**CD630_36640 Aminotransferase in Clostridioides difficile**

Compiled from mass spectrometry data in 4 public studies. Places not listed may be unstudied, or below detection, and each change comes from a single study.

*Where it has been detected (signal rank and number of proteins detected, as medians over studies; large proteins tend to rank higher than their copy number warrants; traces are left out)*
• cultured cells (Clostridioides difficile with Agathobacter rectalis)	rank 3 of 1700 (1 study)
• cultured cells	rank 57 of 1600 (3 studies, 3 to 83)

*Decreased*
• spores of Clostridioides difficile 630 vs vegetative cells of Clostridioides difficile 630 grown in culture | spores vs vegetative cells | 6.3× (n=3)